# Heart negative-mode polar metabolites in male C57BL/6J mice after 30 weeks of high-fat versus control diet

Male C57BL/6J mice ate either a high-fat diet (45% of energy from fat) or a control diet (20% fat) for 30 weeks from 8 weeks of age. Hearts were freeze-clamped at collection and water-soluble metabolites were measured with a targeted negative-mode LC-MS/MS panel. Hyocholic acid is a 6-hydroxylated bile acid; its level depends on liver bile acid synthesis and on modification by gut bacteria.

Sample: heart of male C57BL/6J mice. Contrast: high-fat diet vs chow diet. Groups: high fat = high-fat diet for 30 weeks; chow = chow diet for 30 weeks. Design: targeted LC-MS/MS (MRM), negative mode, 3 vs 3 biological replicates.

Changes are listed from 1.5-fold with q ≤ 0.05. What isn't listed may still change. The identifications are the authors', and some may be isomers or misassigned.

Of 91 compounds tested, none was higher and 1 lower in “high fat” than in “chow”.

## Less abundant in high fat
Hyocholic acid: 3.2x, 3/3 agree

Hyocholic acid was lower in the high-fat group. It is also lower in the high-fat high-sucrose group but not in the high-sucrose group, so it appears to follow dietary fat.